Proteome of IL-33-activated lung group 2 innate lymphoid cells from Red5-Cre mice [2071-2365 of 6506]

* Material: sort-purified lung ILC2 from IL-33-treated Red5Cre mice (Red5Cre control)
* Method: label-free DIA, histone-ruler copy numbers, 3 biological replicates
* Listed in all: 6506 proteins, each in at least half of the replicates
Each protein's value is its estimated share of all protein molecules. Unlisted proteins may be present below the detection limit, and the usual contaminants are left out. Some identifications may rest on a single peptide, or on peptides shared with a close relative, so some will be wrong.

| rank | gene name | protein name | share (ppm) |
| --- | --- | --- | --- |
| 2071 | Bysl | Bystin | 8.6 |
| 2072 | Scfd1 | Sec1 family domain-containing protein 1 | 8.6 |
| 2073 | Psmb7 | Proteasome subunit beta type-7 | 8.6 |
| 2074 | Akr1b10 | Aldo-keto reductase family 1, member B10 (aldose reductase) | 8.6 |
| 2075 | Rrp1b | Ribosomal RNA processing protein 1 homolog B | 8.6 |
| 2076 | Pef1 | Peflin | 8.6 |
| 2077 | Lgals9 | Galectin-9 | 8.6 |
| 2078 | Trappc6b | Trafficking protein particle complex subunit 6B | 8.5 |
| 2079 | Aldh16a1 | Aldehyde dehydrogenase family 16 member A1 | 8.5 |
| 2080 | Ppp2ca | Serine/threonine-protein phosphatase 2A catalytic subunit alpha isoform | 8.5 |
| 2081 | Vta1 | Vacuolar protein sorting-associated protein VTA1 homolog | 8.5 |
| 2082 | Nptn | Neuroplastin | 8.5 |
| 2083 | Cops7a | COP9 signalosome complex subunit 7a | 8.5 |
| 2084 | Srsf4 | Serine/arginine-rich splicing factor 4 | 8.5 |
| 2085 | Tes | Testin | 8.5 |
| 2086 | Lime1 | Lck-interacting transmembrane adapter 1 | 8.5 |
| 2087 | Ppil4 | Peptidyl-prolyl cis-trans isomerase-like 4 | 8.5 |
| 2088 | Cdc42se2 | CDC42 small effector protein 2 | 8.5 |
| 2089 | Pno1 | RNA-binding protein PNO1 | 8.5 |
| 2090 | Ltb4r | Leukotriene B4 receptor 1 | 8.4 |
| 2091 | Syngr2 | Synaptogyrin-2 | 8.4 |
| 2092 | Ppp2r5c | Serine/threonine-protein phosphatase 2A 56 kDa regulatory subunit gamma isoform | 8.4 |
| 2093 | Cherp | Calcium homeostasis endoplasmic reticulum protein | 8.4 |
| 2094 | Rab37 | Ras-related protein Rab-37 | 8.4 |
| 2095 | Serpinb9 | Leukocyte elastase inhibitor | 8.4 |
| 2096 | Ntan1 | Protein N-terminal asparagine amidohydrolase | 8.4 |
| 2097 | Cetn2 | Centrin-2 | 8.4 |
| 2098 | Fxr1 | RNA-binding protein FXR1 | 8.4 |
| 2099 | Uba7 | Ubiquitin-like modifier-activating enzyme 7 | 8.4 |
| 2100 | Rbm42 | RNA-binding protein 42 | 8.3 |
| 2101 | Uap1l1 | UDP-N-acetylhexosamine pyrophosphorylase-like protein 1 | 8.3 |
| 2102 | Apbb1ip | Amyloid beta A4 precursor protein-binding family B member 1-interacting protein | 8.3 |
| 2103 | Cnpy4 | Protein canopy homolog 4 | 8.3 |
| 2104 | Morf4l1 | Mortality factor 4-like protein 1 | 8.3 |
| 2105 | Ncbp2 | Nuclear cap-binding protein subunit 2 | 8.3 |
| 2106 | Nup88 | Nuclear pore complex protein Nup88 | 8.3 |
| 2107 | Eif5b | Eukaryotic translation initiation factor 5B | 8.3 |
| 2108 | Nr3c1 | Glucocorticoid receptor | 8.3 |
| 2109 | Tbcc | Tubulin-specific chaperone C | 8.3 |
| 2110 | Lims1 | LIM and senescent cell antigen-like-containing domain protein 1 | 8.3 |
| 2111 | Flot2 | Flotillin-2 | 8.3 |
| 2112 | Nop16 | Nucleolar protein 16 | 8.3 |
| 2113 | Gatad2b | Transcriptional repressor p66-beta | 8.3 |
| 2114 | Krtcap2 | Dolichyl-diphosphooligosaccharide--protein glycosyltransferase subunit KCP2 | 8.2 |
| 2115 | Cyfip2 | Cytoplasmic FMR1-interacting protein 2 | 8.2 |
| 2116 | Lrrc20 | Leucine-rich repeat-containing protein 20 | 8.2 |
| 2117 | Ttc38 | Tetratricopeptide repeat protein 38 | 8.2 |
| 2118 | Dcp1a | mRNA-decapping enzyme 1A | 8.2 |
| 2119 | Psmg3 | Proteasome assembly chaperone 3 | 8.2 |
| 2120 | Prim2 | DNA primase large subunit | 8.2 |
| 2121 | Nol7 | U3 small nucleolar RNA-associated protein NOL7 | 8.2 |
| 2122 | Glg1 | Golgi apparatus protein 1 | 8.2 |
| 2123 | Xpo7 | Exportin-7 | 8.2 |
| 2124 | Agps | Alkyldihydroxyacetonephosphate synthase, peroxisomal | 8.2 |
| 2125 | Msra | Mitochondrial peptide methionine sulfoxide reductase | 8.2 |
| 2126 | Ripk1 | Receptor-interacting serine/threonine-protein kinase 1 | 8.2 |
| 2127 | Amdhd2 | N-acetylglucosamine-6-phosphate deacetylase | 8.2 |
| 2128 | Csde1 | Cold shock domain-containing protein E1 | 8.2 |
| 2129 | Flnb | Filamin-B | 8.2 |
| 2130 | Slc25a1 | Tricarboxylate transport protein, mitochondrial | 8.1 |
| 2131 | Arhgap18 | Rho GTPase-activating protein 18 | 8.1 |
| 2132 | Tsc22d4 | TSC22 domain family protein 4 | 8.1 |
| 2133 | Mbd3 | Methyl-CpG-binding domain protein 3 | 8.1 |
| 2134 | Sap30bp | SAP30-binding protein | 8.1 |
| 2135 | Ap3m1 | AP-3 complex subunit mu-1 | 8.1 |
| 2136 | Wbp2 | WW domain-binding protein 2 | 8.1 |
| 2137 | Q9CRC3 | UPF0235 protein C15orf40 homolog | 8.1 |
| 2138 | Eps15 | Epidermal growth factor receptor substrate 15 | 8.1 |
| 2139 | Ddx41 | Probable ATP-dependent RNA helicase DDX41 | 8.1 |
| 2140 | Mrpl11 | Large ribosomal subunit protein uL11m | 8.1 |
| 2141 | Uso1 | General vesicular transport factor p115 | 8.1 |
| 2142 | Hibadh | 3-hydroxyisobutyrate dehydrogenase, mitochondrial | 8.1 |
| 2143 | Lsm5 | U6 snRNA-associated Sm-like protein LSm5 | 8 |
| 2144 | Ankrd13a | Ankyrin repeat domain-containing protein 13A | 8 |
| 2145 | Rad50 | DNA repair protein RAD50 | 8 |
| 2146 | Arhgap9 | ArhGAP9 | 8 |
| 2147 | Uap1 | UDP-N-acetylhexosamine pyrophosphorylase | 8 |
| 2148 | Sh3glb2 | Endophilin-B2 | 8 |
| 2149 | Ikzf3 | Zinc finger protein Aiolos | 8 |
| 2150 | Adgre5 | Adhesion G protein-coupled receptor E5 | 8 |
| 2151 | Vkorc1l1 | Vitamin K epoxide reductase complex subunit 1-like protein 1 | 8 |
| 2152 | Trappc3 | Trafficking protein particle complex subunit 3 | 8 |
| 2153 | Nnt | NAD(P) transhydrogenase, mitochondrial | 8 |
| 2154 | Gbp3 | Guanylate-binding protein 3 | 7.9 |
| 2155 | Pccb | Propionyl-CoA carboxylase beta chain, mitochondrial | 7.9 |
| 2156 | Myd88 | Myeloid differentiation primary response protein MyD88 | 7.9 |
| 2157 | Snf8 | Vacuolar-sorting protein SNF8 | 7.9 |
| 2158 | Exosc6 | Exosome complex component MTR3 | 7.9 |
| 2159 | Ipo9 | Importin-9 | 7.9 |
| 2160 | Hip1r | Huntingtin-interacting protein 1-related protein | 7.9 |
| 2161 | Nucks1 | Nuclear ubiquitous casein and cyclin-dependent kinase substrate 1 | 7.9 |
| 2162 | Prune1 | Exopolyphosphatase PRUNE1 | 7.9 |
| 2163 | Cnot1 | CCR4-NOT transcription complex subunit 1 | 7.9 |
| 2164 | Akr1e2 | 1,5-anhydro-D-fructose reductase | 7.9 |
| 2165 | Pcif1 | mRNA (2'-O-methyladenosine-N(6)-)-methyltransferase | 7.9 |
| 2166 | Sdr39u1 | Epimerase family protein SDR39U1 | 7.9 |
| 2167 | Guk1 | Guanylate kinase | 7.9 |
| 2168 | Carhsp1 | Calcium-regulated heat stable protein 1 | 7.9 |
| 2169 | Pepd | Xaa-Pro dipeptidase | 7.9 |
| 2170 | Inpp1 | Inositol polyphosphate 1-phosphatase | 7.9 |
| 2171 | Cdc40 | Pre-mRNA-processing factor 17 | 7.8 |
| 2172 | Ifi203 | Interferon-activable protein 203 | 7.8 |
| 2173 | Mrps26 | Small ribosomal subunit protein mS26 | 7.8 |
| 2174 | Tprkb | EKC/KEOPS complex subunit Tprkb | 7.8 |
| 2175 | Sf3b5 | Splicing factor 3B subunit 5 | 7.8 |
| 2176 | Nup160 | Nuclear pore complex protein Nup160 | 7.8 |
| 2177 | Mrpl17 | Large ribosomal subunit protein bL17m | 7.8 |
| 2178 | Fam177a1 | Protein FAM177A1 | 7.8 |
| 2179 | Tmx4 | Thioredoxin-related transmembrane protein 4 | 7.8 |
| 2180 | Skap1 | Src kinase-associated phosphoprotein 1 | 7.8 |
| 2181 | Ints10 | Integrator complex subunit 10 | 7.7 |
| 2182 | Apaf1 | Apoptotic protease-activating factor 1 | 7.7 |
| 2183 | Ppwd1 | Peptidylprolyl isomerase domain and WD repeat-containing protein 1 | 7.7 |
| 2184 | Dnajc2 | DnaJ homolog subfamily C member 2 | 7.7 |
| 2185 | Rheb | GTP-binding protein Rheb | 7.7 |
| 2186 | Myo1f | Unconventional myosin-If | 7.7 |
| 2187 | Itga4 | Integrin alpha-4 | 7.7 |
| 2188 | Pigt | GPI-anchor transamidase component PIGT | 7.6 |
| 2189 | Myo1d | Unconventional myosin-Id | 7.6 |
| 2190 | Rbm12 | RNA-binding protein 12 | 7.6 |
| 2191 | Rrs1 | Ribosome biogenesis regulatory protein homolog | 7.6 |
| 2192 | Eif2b3 | Eukaryotic translation initiation factor 2B, subunit 3 | 7.6 |
| 2193 | Cblc | E3 ubiquitin-protein ligase CBL-C | 7.6 |
| 2194 | Lrch4 | Leucine-rich repeat and calponin homology domain-containing protein 4 | 7.6 |
| 2195 | Ppp4r3a | Serine/threonine-protein phosphatase 4 regulatory subunit 3A | 7.6 |
| 2196 | Rtf1 | RNA polymerase-associated protein RTF1 homolog | 7.6 |
| 2197 | Srrm1 | Serine/arginine repetitive matrix protein 1 | 7.6 |
| 2198 | Ttc1 | Tetratricopeptide repeat protein 1 | 7.6 |
| 2199 | Mrps17 | Small ribosomal subunit protein uS17m | 7.6 |
| 2200 | Thoc2 | THO complex subunit 2 | 7.6 |
| 2201 | Emp3 | Epithelial membrane protein 3 | 7.5 |
| 2202 | Tmco1 | Calcium load-activated calcium channel | 7.5 |
| 2203 | Chmp2a | Charged multivesicular body protein 2a | 7.5 |
| 2204 | Mob2 | MOB kinase activator 2 | 7.5 |
| 2205 | Pnpt1 | Polyribonucleotide nucleotidyltransferase 1, mitochondrial | 7.5 |
| 2206 | Endod1 | Endonuclease domain-containing 1 protein | 7.5 |
| 2207 | Sin3a | Paired amphipathic helix protein Sin3a | 7.5 |
| 2208 | Nup85 | Nuclear pore complex protein Nup85 | 7.5 |
| 2209 | Fadd | FAS-associated death domain protein | 7.5 |
| 2210 | Cd2bp2 | CD2 antigen cytoplasmic tail-binding protein 2 | 7.5 |
| 2211 | Dctn3 | Dynactin subunit 3 | 7.5 |
| 2212 | Cpsf1 | Cleavage and polyadenylation specificity factor subunit 1 | 7.5 |
| 2213 | Nckap1l | Nck-associated protein 1-like | 7.5 |
| 2214 | Eif4e3 | Eukaryotic translation initiation factor 4E type 3 | 7.5 |
| 2215 | Cyfip1 | Cytoplasmic FMR1-interacting protein 1 | 7.4 |
| 2216 | Spryd4 | SPRY domain-containing protein 4 | 7.4 |
| 2217 | Acot8 | Acyl-coenzyme A thioesterase 8 | 7.4 |
| 2218 | Rab5b | Ras-related protein Rab-5B | 7.4 |
| 2219 | Plcg2 | 1-phosphatidylinositol 4,5-bisphosphate phosphodiesterase gamma-2 | 7.4 |
| 2220 | Mrps10 | Small ribosomal subunit protein uS10m | 7.4 |
| 2221 | Opa1 | Dynamin-like GTPase OPA1, mitochondrial | 7.4 |
| 2222 | Nfu1 | NFU1 iron-sulfur cluster scaffold homolog, mitochondrial | 7.4 |
| 2223 | Get4 | Golgi to ER traffic protein 4 homolog | 7.4 |
| 2224 | Pofut1 | GDP-fucose protein O-fucosyltransferase 1 | 7.4 |
| 2225 | Emc2 | ER membrane protein complex subunit 2 | 7.4 |
| 2226 | Fbxl8 | F-box/LRR-repeat protein 8 | 7.4 |
| 2227 | Lnpk | Endoplasmic reticulum junction formation protein lunapark | 7.4 |
| 2228 | Son | Protein SON | 7.4 |
| 2229 | Akap13 | A-kinase anchor protein 13 | 7.3 |
| 2230 | Vps28 | Vacuolar protein sorting-associated protein 28 homolog | 7.3 |
| 2231 | Hsdl1 | Inactive hydroxysteroid dehydrogenase-like protein 1 | 7.3 |
| 2232 | Chchd2 | Coiled-coil-helix-coiled-coil-helix domain-containing protein 2 | 7.3 |
| 2233 | Casp6 | Caspase-6 | 7.3 |
| 2234 | Dffa | DNA fragmentation factor subunit alpha | 7.3 |
| 2235 | Bcl2l13 | Bcl-2-like protein 13 | 7.3 |
| 2236 | Srrm2 | Serine/arginine repetitive matrix protein 2 | 7.3 |
| 2237 | Emc4 | ER membrane protein complex subunit 4 | 7.3 |
| 2238 | Acsf2 | Medium-chain acyl-CoA ligase ACSF2, mitochondrial | 7.3 |
| 2239 | Add3 | Gamma-adducin | 7.3 |
| 2240 | Pitpnc1 | Cytoplasmic phosphatidylinositol transfer protein 1 | 7.3 |
| 2241 | Ndufa1 | NADH dehydrogenase [ubiquinone] 1 alpha subcomplex subunit 1 | 7.2 |
| 2242 | Lat | Linker for activation of T-cells family member 1 | 7.2 |
| 2243 | Mvd | Diphosphomevalonate decarboxylase | 7.2 |
| 2244 | Ncoa5 | Nuclear receptor coactivator 5 | 7.2 |
| 2245 | Abcb7 | Iron-sulfur clusters transporter ABCB7, mitochondrial | 7.2 |
| 2246 | Ubash3a | Ubiquitin-associated and SH3 domain-containing protein A | 7.2 |
| 2247 | Gata3 | Trans-acting T-cell-specific transcription factor GATA-3 | 7.2 |
| 2248 | Mrps27 | Small ribosomal subunit protein mS27 | 7.2 |
| 2249 | Trip13 | Pachytene checkpoint protein 2 homolog | 7.2 |
| 2250 | Mecp2 | Methyl-CpG-binding protein 2 | 7.2 |
| 2251 | Isy1 | Pre-mRNA-splicing factor ISY1 homolog | 7.2 |
| 2252 | Lamp2 | Lysosome-associated membrane glycoprotein 2 | 7.2 |
| 2253 | Selenbp1 | Methanethiol oxidase | 7.2 |
| 2254 | Creld2 | Protein disulfide isomerase Creld2 | 7.2 |
| 2255 | Tubal3 | Tubulin alpha chain-like 3 | 7.2 |
| 2256 | Gsk3b | Glycogen synthase kinase-3 beta | 7.2 |
| 2257 | Dctn6 | Dynactin subunit 6 | 7.2 |
| 2258 | Nploc4 | Nuclear protein localization protein 4 homolog | 7.2 |
| 2259 | Mtch1 | Mitochondrial carrier homolog 1 | 7.2 |
| 2260 | Mtnd1 | NADH-ubiquinone oxidoreductase chain 1 | 7.1 |
| 2261 | Aqr | RNA helicase aquarius | 7.1 |
| 2262 | Unc45a | Protein unc-45 homolog A | 7.1 |
| 2263 | Trappc4 | Trafficking protein particle complex subunit 4 | 7.1 |
| 2264 | Galk2 | N-acetylgalactosamine kinase | 7.1 |
| 2265 | Smap2 | Stromal membrane-associated protein 2 | 7.1 |
| 2266 | Flot1 | Flotillin-1 | 7.1 |
| 2267 | Iars2 | Isoleucine--tRNA ligase, mitochondrial | 7.1 |
| 2268 | Nub1 | NEDD8 ultimate buster 1 | 7.1 |
| 2269 | Nop9 | Nucleolar protein 9 | 7 |
| 2270 | Slirp | SRA stem-loop-interacting RNA-binding protein, mitochondrial | 7 |
| 2271 | Emc6 | ER membrane protein complex subunit 6 | 7 |
| 2272 | Knop1 | Lysine-rich nucleolar protein 1 | 7 |
| 2273 | Praf2 | PRA1 family protein 2 | 7 |
| 2274 | Ube2z | Ubiquitin-conjugating enzyme E2 Z | 7 |
| 2275 | Crot | Peroxisomal carnitine O-octanoyltransferase | 7 |
| 2276 | Nbeal2 | Neurobeachin-like protein 2 | 7 |
| 2277 | Eif2b1 | Translation initiation factor eIF2B subunit alpha | 7 |
| 2278 | Nosip | Nitric oxide synthase-interacting protein | 7 |
| 2279 | Hccs | Holocytochrome c-type synthase | 7 |
| 2280 | Nipsnap2 | Protein NipSnap homolog 2 | 7 |
| 2281 | Nrbp1 | Nuclear receptor-binding protein | 7 |
| 2282 | Ube2j1 | Ubiquitin-conjugating enzyme E2 J1 | 6.9 |
| 2283 | Tsg101 | Tumor susceptibility gene 101 protein | 6.9 |
| 2284 | Mff | Mitochondrial fission factor | 6.9 |
| 2285 | Pacs1 | Phosphofurin acidic cluster sorting protein 1 | 6.9 |
| 2286 | Ndufaf4 | NADH dehydrogenase [ubiquinone] 1 alpha subcomplex assembly factor 4 | 6.9 |
| 2287 | Dctn4 | Dynactin subunit 4 | 6.9 |
| 2288 | Slc25a22 | Mitochondrial glutamate carrier 1 | 6.9 |
| 2289 | Map2k4 | Dual specificity mitogen-activated protein kinase kinase 4 | 6.9 |
| 2290 | Dnttip2 | Deoxynucleotidyltransferase terminal-interacting protein 2 | 6.9 |
| 2291 | Pnn | Pinin | 6.9 |
| 2292 | Rragc | Ras-related GTP-binding protein C | 6.9 |
| 2293 | Arhgef7 | Rho guanine nucleotide exchange factor 7 | 6.9 |
| 2294 | Mtx1 | Metaxin-1 | 6.9 |
| 2295 | Pes1 | Pescadillo homolog | 6.9 |
| 2296 | Nup58 | Nucleoporin p58/p45 | 6.9 |
| 2297 | Lyar | Cell growth-regulating nucleolar protein | 6.9 |
| 2298 | Spin1 | Spindlin-1 | 6.8 |
| 2299 | Taco1 | Translational activator of cytochrome c oxidase 1 | 6.8 |
| 2300 | Degs1 | Sphingolipid delta(4)-desaturase DES1 | 6.8 |
| 2301 | Adap1 | ArfGAP with dual PH domains 1 | 6.8 |
| 2302 | Ier3ip1 | Immediate early response 3-interacting protein 1 | 6.8 |
| 2303 | Tmx2 | Thioredoxin-related transmembrane protein 2 | 6.8 |
| 2304 | Irf3 | Interferon regulatory factor 3 | 6.8 |
| 2305 | Mien1 | Migration and invasion enhancer 1 | 6.8 |
| 2306 | Nudt3 | Diphosphoinositol polyphosphate phosphohydrolase 1 | 6.8 |
| 2307 | Cept1 | Choline/ethanolaminephosphotransferase 1 | 6.8 |
| 2308 | Foxk1 | Forkhead box protein K1 | 6.8 |
| 2309 | Nudt9 | ADP-ribose pyrophosphatase, mitochondrial | 6.8 |
| 2310 | Bag6 | Large proline-rich protein BAG6 | 6.8 |
| 2311 | Sirt2 | NAD-dependent protein deacetylase sirtuin-2 | 6.7 |
| 2312 | Mrpl4 | Large ribosomal subunit protein uL4m | 6.7 |
| 2313 | Brd4 | Bromodomain-containing protein 4 | 6.7 |
| 2314 | Pcid2 | PCI domain-containing protein 2 | 6.7 |
| 2315 | Ssbp1 | Single-stranded DNA-binding protein, mitochondrial | 6.7 |
| 2316 | Terf2ip | Telomeric repeat-binding factor 2-interacting protein 1 | 6.7 |
| 2317 | Ppil3 | Peptidyl-prolyl cis-trans isomerase-like 3 | 6.7 |
| 2318 | Inmt | Indolethylamine N-methyltransferase | 6.7 |
| 2319 | Kdm1a | Lysine-specific histone demethylase 1A | 6.7 |
| 2320 | Zc3h14 | Zinc finger CCCH domain-containing protein 14 | 6.7 |
| 2321 | Mrrf | Ribosome-recycling factor, mitochondrial | 6.7 |
| 2322 | Trpv2 | Transient receptor potential cation channel subfamily V member 2 | 6.7 |
| 2323 | Paf1 | RNA polymerase II-associated factor 1 homolog | 6.7 |
| 2324 | Dnajb6 | DnaJ homolog subfamily B member 6 | 6.7 |
| 2325 | Prkab1 | 5'-AMP-activated protein kinase subunit beta-1 | 6.7 |
| 2326 | Larp1 | La-related protein 1 | 6.7 |
| 2327 | Mre11 | Double-strand break repair protein MRE11 | 6.7 |
| 2328 | Fam3c | Protein FAM3C | 6.7 |
| 2329 | Nelfa | Negative elongation factor A | 6.7 |
| 2330 | Pik3cd | Phosphatidylinositol 4,5-bisphosphate 3-kinase catalytic subunit delta isoform | 6.6 |
| 2331 | Nelfcd | Negative elongation factor D | 6.6 |
| 2332 | Cwc27 | Spliceosome-associated protein CWC27 homolog | 6.6 |
| 2333 | Pik3r1 | Phosphatidylinositol 3-kinase regulatory subunit alpha | 6.6 |
| 2334 | Pold3 | DNA polymerase delta subunit 3 | 6.6 |
| 2335 | Gbp2 | Guanylate-binding protein 2 | 6.6 |
| 2336 | Prim1 | DNA primase small subunit | 6.6 |
| 2337 | Cd74 | H-2 class II histocompatibility antigen gamma chain | 6.6 |
| 2338 | Rras | Ras-related protein R-Ras | 6.6 |
| 2339 | Rbm7 | RNA-binding protein 7 | 6.6 |
| 2340 | Brcc3 | Lys-63-specific deubiquitinase BRCC36 | 6.6 |
| 2341 | Fnta | Protein farnesyltransferase/geranylgeranyltransferase type-1 subunit alpha | 6.6 |
| 2342 | Cpsf7 | Cleavage and polyadenylation specificity factor subunit 7 | 6.6 |
| 2343 | Hsdl2 | Hydroxysteroid dehydrogenase-like protein 2 | 6.6 |
| 2344 | Elf1 | ETS-related transcription factor Elf-1 | 6.6 |
| 2345 | Usp4 | Ubiquitin carboxyl-terminal hydrolase 4 | 6.6 |
| 2346 | Arhgap15 | Rho GTPase-activating protein 15 | 6.6 |
| 2347 | Nadk2 | NAD kinase 2, mitochondrial | 6.6 |
| 2348 | Aim2 | Interferon-inducible protein AIM2 | 6.6 |
| 2349 | Commd3 | COMM domain-containing protein 3 | 6.6 |
| 2350 | G3bp2 | Ras GTPase-activating protein-binding protein 2 | 6.5 |
| 2351 | Mrps9 | Small ribosomal subunit protein uS9m | 6.5 |
| 2352 | Ddx27 | Probable ATP-dependent RNA helicase DDX27 | 6.5 |
| 2353 | Dctn5 | Dynactin subunit 5 | 6.5 |
| 2354 | Slx9 | Ribosome biogenesis protein SLX9 homolog | 6.5 |
| 2355 | Nck1 | SH2/SH3 adapter protein Nck1 | 6.5 |
| 2356 | Bud23 | 18S rRNA (guanine-N(7))-methyltransferase | 6.5 |
| 2357 | Ptms | Parathymosin | 6.5 |
| 2358 | Myef2 | Myelin expression factor 2 | 6.5 |
| 2359 | Ttpal | Alpha-tocopherol transfer protein-like | 6.5 |
| 2360 | Wdr36 | WD repeat domain 36 | 6.5 |
| 2361 | Cdk11b | Cyclin-dependent kinase 11B | 6.5 |
| 2362 | Ndufa3 | NADH dehydrogenase [ubiquinone] 1 alpha subcomplex subunit 3 | 6.5 |
| 2363 | Arih1 | E3 ubiquitin-protein ligase ARIH1 | 6.4 |
| 2364 | Eloa | Elongin-A | 6.4 |
| 2365 | Gtf2e2 | General transcription factor IIE subunit 2 | 6.4 |